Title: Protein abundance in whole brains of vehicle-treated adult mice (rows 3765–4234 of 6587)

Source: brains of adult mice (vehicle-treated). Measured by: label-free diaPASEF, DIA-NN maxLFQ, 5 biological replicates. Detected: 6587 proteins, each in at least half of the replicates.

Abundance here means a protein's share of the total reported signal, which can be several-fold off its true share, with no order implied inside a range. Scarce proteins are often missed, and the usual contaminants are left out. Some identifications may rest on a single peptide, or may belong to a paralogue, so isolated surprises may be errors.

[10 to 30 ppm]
- Abca2, ATP-binding cassette sub-family A member 2
- Abhd5, 1-acylglycerol-3-phosphate O-acyltransferase ABHD5
- Acacb/Acaca, Acetyl-CoA carboxylase 2
- Acbd6, Acyl-CoA-binding domain-containing protein 6
- Actl6a, Actin-like protein 6A
- Adcy7, Adenylate cyclase type 7
- Adgrg1, Adhesion G-protein coupled receptor G1
- Ahnak2, AHNAK nucleoprotein 2
- Ahsa2, Activator of 90 kDa heat shock protein ATPase homolog 2
- Aifm1, Apoptosis-inducing factor 1, mitochondrial
- Ajm1, Apical junction component 1 homolog
- Akt1s1, Proline-rich AKT1 substrate 1
- Alkbh6, Probable RNA/DNA demethylase ALKBH6
- Anapc5, Anaphase-promoting complex subunit 5
- Ankmy2, Ankyrin repeat and MYND domain-containing protein 2
- Anks1a, Ankyrin repeat and SAM domain-containing protein 1A
- Ap3b1, AP-3 complex subunit beta-1
- Apbb2, Amyloid beta precursor protein binding family B member 2
- Apc, Adenomatous polyposis coli protein
- Apip, Methylthioribulose-1-phosphate dehydratase
- Apoa4, Apolipoprotein A-IV
- Appl2/Appl1, DCC-interacting protein 13-beta
- Arfip1, Arfaptin-1
- Arhgap33, Rho GTPase-activating protein 33
- Arhgap6, Rho GTPase-activating protein 6
- Arhgef17, Rho guanine nucleotide exchange factor 17
- Arl6ip1, ADP-ribosylation factor-like protein 6-interacting protein 1
- Arl8b, ADP-ribosylation factor-like protein 8B
- Atad1, Outer mitochondrial transmembrane helix translocase
- Atad3a, ATPase family AAA domain-containing protein 3A
- Atg2b, Autophagy-related protein 2 homolog B
- Atp5mk, ATP synthase F(0) complex subunit k, mitochondrial
- Atp9b, Probable phospholipid-transporting ATPase IIB
- Atxn3, Ataxin-3
- B2m, Beta-2-microglobulin
- B3gat3, Galactosylgalactosylxylosylprotein 3-beta-glucuronosyltransferase 3
- Baiap3, BAI1-associated protein 3
- Bbs5, BBSome complex member BBS5
- Bcar1, Breast cancer anti-estrogen resistance protein 1
- Bccip, BRCA2 and CDKN1A-interacting protein
- Bckdha, 2-oxoisovalerate dehydrogenase subunit alpha, mitochondrial
- Bgn, Biglycan
- Bid, BH3-interacting domain death agonist
- Brd4, Bromodomain-containing protein 4
- Bzw2, eIF5-mimic protein 1
- Ca1, Carbonic anhydrase 1
- Cacna1b, Voltage-dependent N-type calcium channel subunit alpha-1B
- Cacnb3, Voltage-dependent L-type calcium channel subunit beta-3
- Cars2, Probable cysteine--tRNA ligase, mitochondrial
- Cavin2, Caveolae-associated protein 2
- Ccdc47, PAT complex subunit CCDC47
- Ccn3, CCN family member 3
- Cd2ap, CD2-associated protein
- Cd34, Hematopoietic progenitor cell antigen CD34
- Cdc16, Cell division cycle protein 16 homolog
- Cdh10, Cadherin-10
- Cdkn1b, Cyclin-dependent kinase inhibitor 1B
- Celsr2, Cadherin EGF LAG seven-pass G-type receptor 2
- Cfb, Complement factor B
- Chac2, Putative glutathione-specific gamma-glutamylcyclotransferase 2
- Chn2, Beta-chimaerin
- Chtop, Chromatin target of PRMT1 protein
- Cic, Protein capicua homolog
- Cisd2, CDGSH iron-sulfur domain-containing protein 2
- Clec16a, Protein CLEC16A
- Clpp, ATP-dependent Clp protease proteolytic subunit, mitochondrial
- Clptm1l, Lipid scramblase CLPTM1L
- Cmip, C-Maf-inducing protein
- Cnot9, CCR4-NOT transcription complex subunit 9
- Cnst, Consortin
- Cog1, Conserved oligomeric Golgi complex subunit 1
- Commd5, COMM domain-containing protein 5
- Commd9, COMM domain-containing protein 9
- Coro6/Coro1c, Coronin-6
- Cpeb3/Cpeb2, Cytoplasmic polyadenylation element-binding protein 3
- Cpt1a, Carnitine O-palmitoyltransferase 1, liver isoform
- Crip1, Cysteine-rich protein 1
- Csl, Citrate synthase
- Csmd2, CUB and Sushi multiple domains 2
- Cstf1, Cleavage stimulation factor subunit 1
- Cstf2, Cleavage stimulation factor subunit 2
- Cth, Cystathionine gamma-lyase
- Cuedc2, CUE domain-containing protein 2
- Cutc, Copper homeostasis protein cutC homolog
- Cyp51a1, Lanosterol 14-alpha demethylase
- D3Ertd751e, UPF0462 protein C4orf33 homolog
- Dagla, Diacylglycerol lipase-alpha
- Dbndd2, Dysbindin domain-containing protein 2
- Dcaf5, DDB1- and CUL4-associated factor 5
- Dcaf6, DDB1- and CUL4-associated factor 6
- Dcun1d4, DCN1-like protein 4
- Ddx19a, ATP-dependent RNA helicase DDX19A
- Dennd10, DENN domain-containing protein 10
- Dennd1a, DENN domain-containing protein 1A
- Dennd4a, DENN domain containing 4A
- Dennd6a, Protein DENND6A
- Dgka, Diacylglycerol kinase alpha
- Dhcr7, 7-dehydrocholesterol reductase
- Dhrs13, Dehydrogenase/reductase SDR family member 13
- Dhx29, ATP-dependent RNA helicase DHX29
- Dhx57, Putative ATP-dependent RNA helicase DHX57
- Dkc1, H/ACA ribonucleoprotein complex subunit DKC1
- Dnajc10, DnaJ homolog subfamily C member 10
- Dnajc2, DnaJ homolog subfamily C member 2
- Dnajc8, DnaJ homolog subfamily C member 8
- Dnmt1, DNA (cytosine-5)-methyltransferase 1
- Dock10, Dedicator of cytokinesis protein 10
- Dock4, Dedicator of cytokinesis protein 4
- Dock9, Dedicator of cytokinesis protein 9
- Dph1, 2-(3-amino-3-carboxypropyl)histidine synthase subunit 1
- Dph2, 2-(3-amino-3-carboxypropyl)histidine synthase subunit 2
- Dpm1, Dolichol-phosphate mannosyltransferase subunit 1
- Dpy19l3, Protein C-mannosyl-transferase DPY19L3
- Drap1, Dr1-associated corepressor
- Dstyk, Dual serine/threonine and tyrosine protein kinase
- Dzank1, Double zinc ribbon and ankyrin repeat-containing protein 1
- Edc4, Enhancer of mRNA-decapping protein 4
- Efnb2, Ephrin-B2
- Elp6, Elongator complex protein 6
- Enpp5, Ectonucleotide pyrophosphatase/phosphodiesterase family member 5
- Eny2, Transcription and mRNA export factor ENY2
- Eogt, EGF domain-specific O-linked N-acetylglucosamine transferase
- Erlec1, Endoplasmic reticulum lectin 1
- Esyt2, Extended synaptotagmin-2
- Etnk1, Ethanolamine kinase 1
- Evi5l, Ecotropic viral integration site 5 like
- Exoc6, Exocyst complex component 6
- Exog, Nuclease EXOG, mitochondrial
- Exosc4, Exosome complex component RRP41
- Fadd, FAS-associated death domain protein
- Fam117b, Protein FAM117B
- Fam162a, Protein FAM162A
- Fam171a2, Protein FAM171A2
- Fam171b, Protein FAM171B
- Fam234b, Protein FAM234B
- Fam3c, Protein FAM3C
- Fam98a, Protein FAM98A
- Fam98c, Family with sequence similarity 98, member C
- Fbll1, RNA 2'-O-methyltransferase FBLL1
- Fbxo21, F-box only protein 21
- Fem1aa, Protein fem-1 homolog A-A
- Fem1b, Protein fem-1 homolog B
- Ferry3, FERRY endosomal RAB5 effector complex subunit 3
- Fip1l1, Pre-mRNA 3'-end-processing factor FIP1
- Fnbp1l, Formin-binding protein 1-like
- Folh1, Glutamate carboxypeptidase 2
- Foxk1, Forkhead box protein K1
- Ftl1, Ferritin light chain 1
- Fxr2, RNA-binding protein FXR2
- Gabra3, Gamma-aminobutyric acid receptor subunit alpha-3
- Galk2, N-acetylgalactosamine kinase
- Galm, Galactose mutarotase
- Ganc, Neutral alpha-glucosidase C
- Gatad2b, Transcriptional repressor p66-beta
- Gbf1, Golgi-specific brefeldin A-resistance guanine nucleotide exchange factor 1
- Gcc2, GRIP and coiled-coil domain-containing protein 2
- Gemin5, Gem-associated protein 5
- Gfod1, Glucose-fructose oxidoreductase domain-containing protein 1
- Gng10, Guanine nucleotide-binding protein G(I)/G(S)/G(O) subunit gamma-10
- Golga3, Golgin subfamily A member 3
- Golga4, Golgin subfamily A member 4
- Gosr2, Golgi SNAP receptor complex member 2
- Gpc4, Glypican-4
- Gpc5, Glypican-5
- Gpld1, Phosphatidylinositol-glycan-specific phospholipase D
- Gprasp2, G-protein coupled receptor-associated sorting protein 2
- Grb10, Growth factor receptor-bound protein 10
- Grik3, Glutamate receptor ionotropic, kainate 3
- Grin2d, Glutamate receptor ionotropic, NMDA 2D
- Grk5, G protein-coupled receptor kinase 5
- Grm7, Metabotropic glutamate receptor 7
- Grsf1, G-rich sequence factor 1
- Grwd1, Glutamate-rich WD repeat-containing protein 1
- Gstm2, Glutathione S-transferase Mu 2
- Gtf2f1, General transcription factor IIF subunit 1
- Gtpbp3, 5-taurinomethyluridine-[tRNA] synthase subunit GTPB3, mitochondrial
- Guf1, Translation factor Guf1, mitochondrial
- H1f10, H1 histone family, member X
- H2az1/H2az2, Histone H2A.Z
- Hacl1, 2-hydroxyacyl-CoA lyase 1
- Hap1, Huntingtin-associated protein 1
- Heatr3, HEAT repeat-containing protein 3
- Hexd, Hexosaminidase D
- Hint3, Adenosine 5'-monophosphoramidase HINT3
- Hmbs, Porphobilinogen deaminase
- Hsd17b12, Very-long-chain 3-oxoacyl-CoA reductase
- Hspa13, Heat shock 70 kDa protein 13
- Hspa14, Heat shock 70 kDa protein 14
- Htra1, Serine protease HTRA1
- Iah1, Isoamyl acetate-hydrolyzing esterase 1 homolog
- Ift25, Intraflagellar transport protein 25 homolog
- Ighm, Immunoglobulin heavy constant mu
- Ilvbl, 2-hydroxyacyl-CoA lyase 2
- Inpp5k, Inositol polyphosphate 5-phosphatase K
- Ipcef1, Interactor protein for cytohesin exchange factors 1
- Isca2, Iron-sulfur cluster assembly 2 homolog, mitochondrial
- Itgav, Integrin alpha-V
- Jagn1, Protein jagunal homolog 1
- Jph4, Junctophilin-4
- JUP, Junction plakoglobin
- Katnal1, Katanin p60 ATPase-containing subunit A-like 1
- Kazn, Kazrin
- Klc4, Kinesin light chain 4
- Kndc1, Kinase non-catalytic C-lobe domain-containing protein 1
- Lage3, EKC/KEOPS complex subunit Lage3
- Larp4b, La-related protein 4B
- Larp7, La-related protein 7
- Limk1, LIM domain kinase 1
- Lman1, Protein ERGIC-53
- Lmo7, LIM domain only 7
- Lmtk2, Serine/threonine-protein kinase LMTK2
- Lpp, Lipoma-preferred partner homolog
- Lrba, Lipopolysaccharide-responsive and beige-like anchor protein
- Lrfn2, Leucine-rich repeat and fibronectin type-III domain-containing protein 2
- Lrp1b, Low-density lipoprotein receptor-related protein 1B
- Lrrc40, Leucine-rich repeat-containing protein 40
- Lrrc41, Leucine-rich repeat-containing protein 41
- Lrrc4b/Lrrc4c, Leucine-rich repeat-containing protein 4B
- Lrrc75a, Leucine-rich repeat-containing protein 75A
- Lrsam1, E3 ubiquitin-protein ligase LRSAM1
- Lsm2, U6 snRNA-associated Sm-like protein LSm2
- Lsm6, U6 snRNA-associated Sm-like protein LSm6
- Luzp1, Leucine zipper protein 1
- Maip1, m-AAA protease-interacting protein 1, mitochondrial
- Manba, Beta-mannosidase
- Map3k5, Mitogen-activated protein kinase kinase kinase 5
- Map4k2, Mitogen-activated protein kinase kinase kinase kinase 2
- Map9, Microtubule-associated protein 9
- Mast1, Microtubule-associated serine/threonine-protein kinase 1
- Mbd3, Methyl-CpG-binding domain protein 3
- Mcee, Methylmalonyl-CoA epimerase, mitochondrial
- Mef2a/Mef2d/Mef2c, Myocyte-specific enhancer factor 2A
- Mertk, Tyrosine-protein kinase Mer
- Mettl13, eEF1A lysine and N-terminal methyltransferase
- Mettl16, RNA N(6)-adenosine-methyltransferase METTL16
- Mfsd4a, Major facilitator superfamily domain-containing protein 4A
- Mfsd6, Major facilitator superfamily domain-containing protein 6
- Mib2, E3 ubiquitin-protein ligase MIB2
- Mical1, [F-actin]-monooxygenase MICAL1
- Micall1, MICAL-like protein 1
- Mid1ip1, Mid1-interacting protein 1
- Mief1, Mitochondrial dynamics protein MID51
- Mios, GATOR2 complex protein MIOS
- Mipep, Mitochondrial intermediate peptidase
- Mkln1, Muskelin
- Mkrn2, E3 ubiquitin-protein ligase makorin-2
- Mlec, Malectin
- Mllt10, Protein AF-10
- Mmgt1, ER membrane protein complex subunit 5
- Mms19, MMS19 nucleotide excision repair protein homolog
- Mpdz, Multiple PDZ domain protein
- Mrpl10, Large ribosomal subunit protein uL10m
- Mrpl16, Large ribosomal subunit protein uL16m
- Mrpl2, Large ribosomal subunit protein uL2m
- Mrpl3, Large ribosomal subunit protein uL3m
- Mrpl41, Large ribosomal subunit protein mL41
- Mrpl51, Large ribosomal subunit protein mL51
- Mrpl9, Large ribosomal subunit protein bL9m
- Mrps11, Small ribosomal subunit protein uS11m
- Mrps15, Small ribosomal subunit protein uS15m
- Mrps22, Small ribosomal subunit protein mS22
- Msto1, Protein misato homolog 1
- mt-Co3, Cytochrome c oxidase subunit 3
- Mt2, Metallothionein-2
- Mtarc2/Mtarc1, Mitochondrial amidoxime reducing component 2
- Mtpap, Poly(A) RNA polymerase, mitochondrial
- Mttp, Microsomal triglyceride transfer protein large subunit
- Mvp, Major vault protein
- Mydgf, Myeloid-derived growth factor
- Myl4, Myosin light chain 4
- Naa35, N-alpha-acetyltransferase 35, NatC auxiliary subunit
- Naga, Alpha-N-acetylgalactosaminidase
- Naip5, Baculoviral IAP repeat-containing protein 1e
- Naprt, Nicotinate phosphoribosyltransferase
- Ncbp1, Nuclear cap-binding protein subunit 1
- Ncstn, Nicastrin
- Ndufa11, NADH dehydrogenase [ubiquinone] 1 alpha subcomplex subunit 11
- Ndufa2, NADH dehydrogenase [ubiquinone] 1 alpha subcomplex subunit 2
- Ndufb8, NADH dehydrogenase [ubiquinone] 1 beta subcomplex subunit 8, mitochondrial
- Neu1, Sialidase-1
- Nkain4, Sodium/potassium-transporting ATPase subunit beta-1-interacting protein 4
- Nmd3, 60S ribosomal export protein NMD3
- Npc1, NPC intracellular cholesterol transporter 1
- Npdc1, Neural proliferation differentiation and control protein 1
- Npl, N-acetylneuraminate lyase
- Npy, Pro-neuropeptide Y
- Nrn1, Neuritin
- Nsd1, Histone-lysine N-methyltransferase, H3 lysine-36 specific
- Nudt13, NAD(P)H pyrophosphatase NUDT13, mitochondrial
- Numa1, Nuclear mitotic apparatus protein 1
- Nup153, Nuclear pore complex protein Nup153
- Nup160, Nuclear pore complex protein Nup160
- Nutf2, Nuclear transport factor 2
- Nwd2, NACHT and WD repeat domain-containing protein 2
- Nxn, Nucleoredoxin
- Ogfrl1, Opioid growth factor receptor-like protein 1
- Optn, Optineurin
- Orm1, Alpha-1-acid glycoprotein 1
- Otud7a, OTU domain-containing protein 7A
- Paat, ATPase PAAT
- Pabpc4, Polyadenylate-binding protein
- Pak4, Serine/threonine-protein kinase PAK 4
- Palld, Palladin
- Papss2, Bifunctional 3'-phosphoadenosine 5'-phosphosulfate synthase 2
- Pde12, 2',5'-phosphodiesterase 12
- Pelo, Protein pelota homolog
- Phkg2, Phosphorylase b kinase gamma catalytic chain, liver/testis isoform
- Phlpp2, PH domain leucine-rich repeat-containing protein phosphatase 2
- Pigs, GPI-anchor transamidase component PIGS
- Pla2g15, Lysosomal phospholipase A and acyltransferase
- Plekhg5, Pleckstrin homology domain-containing family G member 5
- Plscr3, Phospholipid scramblase 3
- Pltp, Phospholipid transfer protein
- Plxdc2, Plexin domain-containing protein 2
- Pnkd, Probable thioesterase PNKD
- Pof1b, Protein POF1B
- Poldip3, Polymerase delta-interacting protein 3
- Polr2b, DNA-directed RNA polymerase II subunit RPB2
- Ppie, Peptidyl-prolyl cis-trans isomerase E
- Ppig, Peptidyl-prolyl cis-trans isomerase G
- Ppil2, RING-type E3 ubiquitin-protein ligase PPIL2
- Ppil3, Peptidyl-prolyl cis-trans isomerase-like 3
- Ppox, Protoporphyrinogen oxidase
- Ppp1r11, E3 ubiquitin-protein ligase PPP1R11
- Ppp1r13b, Apoptosis-stimulating of p53 protein 1
- Ppp1r14a, Protein phosphatase 1 regulatory subunit 14A
- Prkab1, 5'-AMP-activated protein kinase subunit beta-1
- Prkcz, Protein kinase C zeta type
- Prmt3, Protein arginine N-methyltransferase 3
- Prom1, Prominin-1
- Prpf3, U4/U6 small nuclear ribonucleoprotein Prp3
- Prpf4, U4/U6 small nuclear ribonucleoprotein Prp4
- Prrt3, Proline-rich transmembrane protein 3
- Ptbp3, Polypyrimidine tract-binding protein 3
- Ptcd1, Pentatricopeptide repeat-containing protein 1, mitochondrial
- Ptgfrn, Prostaglandin F2 receptor negative regulator
- Ptpmt1, Phosphatidylglycerophosphatase and protein-tyrosine phosphatase 1
- Ptpn1, Tyrosine-protein phosphatase non-receptor type 1
- Ptpn4, Tyrosine-protein phosphatase non-receptor type 4
- Ptrhd1, Putative peptidyl-tRNA hydrolase PTRHD1
- Q8VE95, UPF0598 protein C8orf82 homolog
- Qrich1, Transcriptional regulator QRICH1
- Qtrt1, Queuine tRNA-ribosyltransferase catalytic subunit 1
- Rabgap1l, Rab GTPase-activating protein 1-like
- Ralyl, RNA-binding Raly-like protein
- Ranbp2, E3 SUMO-protein ligase RanBP2
- Ranbp3, Ran-binding protein 3
- Rb1cc1, RB1-inducible coiled-coil protein 1
- Rcan3, Calcipressin-3
- Rem2, GTP-binding protein REM 2
- Rgs17, Regulator of G-protein signaling 17
- Rhbdd2, Rhomboid domain-containing protein 2
- Ric8b, Chaperone Ric-8B
- Rin1, Ras and Rab interactor 1
- Rnf126, E3 ubiquitin-protein ligase RNF126
- Rnf25, E3 ubiquitin-protein ligase RNF25
- Rpl29, Large ribosomal subunit protein eL29
- Rpl35a, Large ribosomal subunit protein eL33
- Rprd2, Regulation of nuclear pre-mRNA domain-containing protein 2
- Rps26, Small ribosomal subunit protein eS26
- Rps6ka3, Ribosomal protein S6 kinase alpha-3
- Rps6ka4, Ribosomal protein S6 kinase alpha-4
- Rtkn, Rhotekin
- Rufy1, RUN and FYVE domain-containing protein 1
- Rufy2, RUN and FYVE domain-containing protein 2
- Scn1a/Scn3a/Scn2a, Sodium channel protein type 1 subunit alpha
- Scn3b, Sodium channel regulatory subunit beta-3
- Scrib, Protein scribble homolog
- Scyl1, N-terminal kinase-like protein
- Sec24a, Protein transport protein Sec24A
- Sephs2, Selenide, water dikinase 2
- Sepsecs, O-phosphoseryl-tRNA(Sec) selenium transferase
- Serpina3m/Serpina3n, Serine protease inhibitor A3M
- Serpine2, Glia-derived nexin
- Serpinf2, Alpha-2-antiplasmin
- Sgpl1, Sphingosine-1-phosphate lyase 1
- Sh2b1, SH2B adapter protein 1
- Sh3bp1, SH3 domain-binding protein 1
- Shank2, SH3 and multiple ankyrin repeat domains protein 2
- Skic3, Superkiller complex protein 3
- Slain2, SLAIN motif-containing protein 2
- Slc12a6, Solute carrier family 12 member 6
- Slc16a7, Monocarboxylate transporter 2
- Slc25a1, Tricarboxylate transport protein, mitochondrial
- Slc35b1, Solute carrier family 35 member B1
- Slc39a7, Zinc transporter SLC39A7
- Slc6a15/Slc6a17, Sodium-dependent neutral amino acid transporter B(0)AT2
- Slmap, Sarcolemmal membrane-associated protein
- Smarcal1, SWI/SNF-related matrix-associated actin-dependent regulator of chromatin subfamily A-like protein 1
- Smarcd1, SWI/SNF-related matrix-associated actin-dependent regulator of chromatin subfamily D member 1
- Smpdl3a, Cyclic GMP-AMP phosphodiesterase SMPDL3A
- Snw1, SNW domain-containing protein 1
- Snx15, Sorting nexin-15
- Snx32, Sorting nexin-32
- Spast, Spastin
- Spats2, Spermatogenesis-associated serine-rich protein 2
- Spg21, Maspardin
- Spin1, Spindlin-1
- Spire1, Protein spire homolog 1
- Srrm1, Serine/arginine repetitive matrix protein 1
- Srsf11, Serine and arginine-rich splicing factor 11
- Ssh2, Protein phosphatase Slingshot homolog 2
- Ssrp1, FACT complex subunit SSRP1
- Stard10, START domain-containing protein 10
- Stat3, Signal transducer and activator of transcription 3
- Stat5b, Signal transducer and activator of transcription 5B
- Stmn3, Stathmin-3
- Stx6, Syntaxin-6
- Stxbp6, Syntaxin-binding protein 6
- Sumo1, Small ubiquitin-related modifier 1
- Sumo3, Small ubiquitin-related modifier 3
- Supt5h, Transcription elongation factor SPT5
- Swap70, Switch-associated protein 70
- Syt12, Synaptotagmin-12
- Taf6l, TAF6-like RNA polymerase II p300/CBP-associated factor-associated factor 65 kDa subunit 6L
- Tango2, Transport and Golgi organization 2 homolog
- Tax1bp1, Tax1-binding protein 1 homolog
- Tbpl1, TATA box-binding protein-like 1
- Tbrg4, FAST kinase domain-containing protein 4
- Tdrd3, Tudor domain-containing protein 3
- Tdrp, Testis development-related protein
- Tenm4, Teneurin-4
- Tfeb, Transcription factor EB
- Thg1l, Probable tRNA(His) guanylyltransferase
- Thyn1, Thymocyte nuclear protein 1
- Tjp2, Tight junction protein 2
- Tlk2, Serine/threonine-protein kinase tousled-like 2
- Tmed5, Transmembrane emp24 domain-containing protein 5
- Tmem163, Transmembrane protein 163
- Tmem43, Transmembrane protein 43
- Tmem9b, Transmembrane protein 9B
- Tomm20, Mitochondrial import receptor subunit TOM20 homolog
- Tra2a, Transformer-2 protein homolog alpha
- Trappc13, Trafficking protein particle complex subunit 13
- Trappc5, Trafficking protein particle complex subunit 5
- Trmu, Mitochondrial tRNA-specific 2-thiouridylase 1
- Tspyl4, Testis-specific Y-encoded-like protein 4
- Ttc33, Tetratricopeptide repeat protein 33
- Ttc39b, Tetratricopeptide repeat protein 39B
- Ttc5, Tetratricopeptide repeat protein 5
- Ttyh3, Protein tweety homolog 3
- Ubap1, Ubiquitin-associated protein 1
- Ube3b, Ubiquitin-protein ligase E3B
- Ubr2, E3 ubiquitin-protein ligase UBR2
- Ubxn2b, UBX domain-containing protein 2B
- Ubxn4, UBX domain-containing protein 4
- Ufsp2, Ufm1-specific protease 2
- Ulk3, Serine/threonine-protein kinase ULK3
- Upf2, Regulator of nonsense transcripts 2
- Usp20, Ubiquitin carboxyl-terminal hydrolase 20
- Usp8, Ubiquitin carboxyl-terminal hydrolase 8
- Vamp4, Vesicle-associated membrane protein 4
- Vim, Vimentin
- Vldlr, Very low-density lipoprotein receptor
- Vps41, Vacuolar protein sorting-associated protein 41 homolog
- Vrtn, Vertnin
- Wbp11, WW domain-binding protein 11
- Wdr24, GATOR2 complex protein WDR24
- Wdr45b, WD repeat domain phosphoinositide-interacting protein 3
- Wdr59, GATOR2 complex protein WDR59
- Wrnip1, ATPase WRNIP1
- Xpo6, Exportin-6
- Xpot, Exportin-T
- Yod1, Ubiquitin thioesterase OTU1
- Zc3h15, Zinc finger CCCH domain-containing protein 15
- Zdhhc5, Palmitoyltransferase ZDHHC5
- Zfr2, Zinc finger RNA binding protein 2
- Znf385a, Zinc finger protein 385A
- Znf830, Zinc finger protein 830
- Zyg11b, Protein zyg-11 homolog B